**Mesocricetus auratus enoyl-CoA hydratase (Hadha)**

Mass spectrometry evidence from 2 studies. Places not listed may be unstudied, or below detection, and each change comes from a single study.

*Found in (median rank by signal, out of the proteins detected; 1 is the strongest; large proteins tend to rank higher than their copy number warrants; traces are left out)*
* BHK-21 cells — #170 of 7000 (1 study)
* inferior colliculus — #170 of 5000 (1 study)

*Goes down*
* hamster BHK-21 fibroblast cells | 4 °C cold exposure vs 37 °C | 1.4× (n=4)